Title: ccrZ Cell cycle regulator CcrZ in Bacillus subtilis

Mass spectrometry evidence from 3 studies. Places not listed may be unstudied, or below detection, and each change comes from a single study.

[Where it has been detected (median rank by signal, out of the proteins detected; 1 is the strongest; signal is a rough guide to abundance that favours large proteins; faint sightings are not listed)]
- pellicle biofilm  rank 1000 of 2500 (1 study)

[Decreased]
- 3% ethanol (60 min) vs untreated [Bacillus subtilis PY79 wild-type cells]: quantified only in WT untreated (n=3)
- 3% ethanol (60 min) vs untreated, in stressosome deletion strain [Bacillus subtilis PY79 cells with clean deletion of rsbRA-rsbS and all other stressosome components]: quantified only in Deletion untreated (n=3)
- 3% ethanol (60 min) vs untreated, in rsbRA/rsbS stop-codon strain [Bacillus subtilis PY79 cells with stop codons in rsbRA and rsbS and deletion of other stressosome components]: quantified only in Stop untreated (n=3)
- 60 min at 54 °C vs before heat shock, wild type [Bacillus subtilis cultures grown in LB medium at 37 °C]: 3.7-fold (n=3)